## Serine/threonine-protein phosphatase 6 catalytic subunit (Ppp6c), Rattus norvegicus

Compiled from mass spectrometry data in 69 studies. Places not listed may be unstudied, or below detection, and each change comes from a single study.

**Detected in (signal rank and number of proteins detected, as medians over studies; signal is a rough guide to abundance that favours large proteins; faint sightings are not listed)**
- thymus	rank 720 of 3800 (1 study)
- NR8383 cells	rank 910 of 6000 (1 study)
- spermatids	rank 820 of 4200 (1 study)
- spermatocytes	rank 900 of 4300 (1 study)
- cultured neuronal cells	rank 1100 of 6300 (1 study)
- INS-1 832/13 cells	rank 900 of 3200 (1 study)
- INS-1E cells	rank 1300 of 6300 (2 studies, 1200 to 1400)
- PC12 cells	rank 1000 of 3600 (3 studies, 850 to 1500)
- oligodendrocyte precursor cells	rank 1100 of 3400 (1 study)
- INS-1 cells	rank 1400 of 5000 (1 study)
- astrocytes	rank 1300 of 3700 (1 study)
- kidney	rank 1800 of 6200 (4 studies, 1500 to 3300)
- lateral septum	rank 1400 of 3800 (1 study)
- medial prefrontal cortex	rank 1500 of 4500 (1 study)
- hippocampus	rank 1700 of 5200 (6 studies, 1400 to 2700)
- ovary	rank 1100 of 2400 (1 study)
- Sertoli cells	rank 1600 of 4400 (1 study)
- nucleus accumbens	rank 1900 of 5900 (2 studies, 1700 to 2000)
- kidney tubules	rank 1900 of 5900 (1 study)
- medial amygdala	rank 1700 of 4500 (1 study)
- frontal cortex	rank 2000 of 5800 (2 studies, 1700 to 2200)
- liver	rank 1600 of 3800 (6 studies, 480 to 2300)
- glomerulus	rank 2000 of 6200 (1 study)
- lung	rank 1900 of 5100 (3 studies, 1700 to 3100)
- testis	rank 1500 of 3000 (4 studies, 1200 to 2000)
- bone marrow mesenchymal stromal cells	rank 2500 of 7300 (1 study)
- right atrium	rank 2200 of 5700 (1 study)
- neurointermediate lobe of pituitary	rank 2600 of 7400 (2 studies, 1900 to 3300)
- heart left ventricle	rank 1700 of 3300 (4 studies, 1600 to 2300)
- brain	rank 1800 of 3200 (5 studies, 1300 to 3000)
- heart	rank 2100 of 4600 (5 studies, 1400 to 2600)
- cerebral cortex	rank 1900 of 3900 (1 study)
- left atrium	rank 2400 of 5600 (1 study)
- primary hepatocytes	rank 1500 of 2200 (1 study)
- right ventricle	rank 2400 of 5300 (1 study)
- spleen	rank 1700 of 2600 (1 study)
- RCS cells	rank 1900 of 3400 (1 study)
- left ventricle	rank 2500 of 5400 (1 study)
- cardiomyocytes	rank 2200 of 4000 (3 studies, 1500 to 2500)
- cerebellum molecular layer	rank 2800 of 5100 (1 study)
- cortical neurons	rank 2700 of 4700 (1 study)
- prostate	rank 2500 of 3900 (1 study)
- spinal cord	rank 3500 of 6200 (3 studies, 2000 to 3600)
- cerebellar white matter	rank 3200 of 4900 (1 study)
- primitive heart tube	rank 4700 of 7100 (1 study)
- heart primordium	rank 4800 of 7200 (1 study)

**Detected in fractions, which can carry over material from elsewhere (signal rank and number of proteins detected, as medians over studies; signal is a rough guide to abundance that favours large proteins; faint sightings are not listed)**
- INS-1E cells, cytoplasm	rank 490 of 6800 (1 study)

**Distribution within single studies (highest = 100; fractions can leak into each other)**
- testis 100, lung 46, kidney 44, skeletal muscle 43
- fractions of INS-1E cells: cytoplasm 100, whole 23, nucleus 4, membranes 2

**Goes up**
- 7-day myotubes vs undifferentiated myoblasts — membrane-enriched fraction of rat L6 myoblast cell line differentiated into myotubes — 1.3× (n=3)

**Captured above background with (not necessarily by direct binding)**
- PDE3A1-mCherry pull-down vs mCherry alone — RFP-Trap pull-downs from neonatal rat ventricular myocytes — 2.1× (n=3)
- PDE3A2-mCherry pull-down vs mCherry alone — RFP-Trap pull-downs from neonatal rat ventricular myocytes — 2.1× (n=3)

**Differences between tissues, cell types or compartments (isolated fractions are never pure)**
- cardiac fibroblasts vs cardiomyocytes — Rattus norvegicus — 2.1× lower (n=3)
- defect callus with scaffold vs contralateral bone, diabetic rats, 21 days — femoral bone tissue of rats — 1.7× lower (n=4)
- cytoplasm vs total lysate — Rattus norvegicus INS-1E cells — 3.4× higher (n=3)
- membrane fraction vs total lysate — Rattus norvegicus INS-1E cells — 14× lower (n=3)
- nucleus vs total lysate — Rattus norvegicus INS-1E cells — 6.3× lower (n=3)
- testis vs liver, both fresh frozen — Rattus norvegicus — 2× higher (n=4)
- testis vs kidney — Rattus norvegicus — 2.3× higher (n=4)